## LIMS1 (LIM and senescent cell antigen-like-containing domain protein) in Sus scrofa

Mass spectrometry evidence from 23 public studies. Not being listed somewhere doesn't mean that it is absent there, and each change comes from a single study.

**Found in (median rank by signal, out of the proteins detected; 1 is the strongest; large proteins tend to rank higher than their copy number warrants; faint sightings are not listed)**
• blood plasma	#200 of 1000 (1 study)
• lung lower lobe	#420 of 3200 (1 study)
• lung	#540 of 4600 (1 study)
• lung	#590 of 4200 (2 studies, 400 to 780)
• lung upper lobe	#510 of 2900 (1 study)
• heart	#380 of 1400 (1 study)
• right atrium	#1100 of 5200 (1 study)
• left ventricle	#1100 of 5000 (1 study)
• heart	#770 of 2400 (1 study)
• granulosa cells	#1000 of 4300 (1 study)
• right ventricle	#1200 of 5000 (1 study)
• kidney	#980 of 3300 (1 study)
• glomerulus	#630 of 1400 (1 study)
• left atrium	#1300 of 5200 (1 study)
• airway leukocytes	#1000 of 2400 (1 study)
• pancreas	#1800 of 6500 (2 studies, 1500 to 2100)
• cecum	#1400 of 3500 (1 study)
• jejunum (Sus scrofa domesticus with Porcine epidemic diarrhea virus)	#850 of 1300 (1 study)
• jejunum	#870 of 1300 (1 study)
• artery	#1100 of 2100 (1 study)
• heart left ventricle	#1500 of 3500 (1 study)
• liver	#2500 of 5600 (1 study)
• caudate nucleus	#2600 of 5100 (1 study)
• pancreatic ductal organoids	#3400 of 8300 (1 study)
• pituitary gland	#3500 of 6400 (1 study)
• cerebral cortex	#3000 of 4600 (1 study)
• endometrium	#3400 of 5100 (1 study)

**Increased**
• 240 days vs 60 days of age [backfat of Ningxiang barrow pigs]: 1.4x (n=3)
• 360 days vs 60 days of age [backfat of Ningxiang barrow pigs]: 1.4x (n=3)